Title: Mus musculus Ighv14-4 (Immunoglobulin heavy variable 14-4)

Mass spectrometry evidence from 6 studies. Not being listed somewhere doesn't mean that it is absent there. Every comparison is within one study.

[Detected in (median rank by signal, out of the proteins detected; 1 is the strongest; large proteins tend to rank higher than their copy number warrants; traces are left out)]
blood plasma  no. 220 of 440 (3 studies, 200 to 330)
synovial fluid  no. 810 of 2000 (1 study)

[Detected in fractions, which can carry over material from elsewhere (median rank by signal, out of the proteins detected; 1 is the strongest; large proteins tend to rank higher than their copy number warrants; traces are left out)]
blood serum, VLDL  no. 160 of 960 (1 study)

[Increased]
bleomycin vs saline, in Vcan heterozygous mice [lung tissue of mice]: quantified only in Vcan+/- bleomycin (n=3)